5567464 (Calcium channel flower), Aedes aegypti

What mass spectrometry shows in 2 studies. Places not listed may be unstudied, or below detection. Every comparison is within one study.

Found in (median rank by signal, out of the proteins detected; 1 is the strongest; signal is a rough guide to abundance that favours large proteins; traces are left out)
Aag-2 cells (Aedes aegypti with Chikungunya virus)  rank 460 of 1300 (1 study)
Aag-2 cells  rank 910 of 1400 (1 study)
testis (Aedes aegypti with Wolbachia pipientis)  rank 1200 of 2400 (1 study)

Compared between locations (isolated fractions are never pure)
early embryo vs testis [Aedes aegypti]: quantified only in testis (n=3)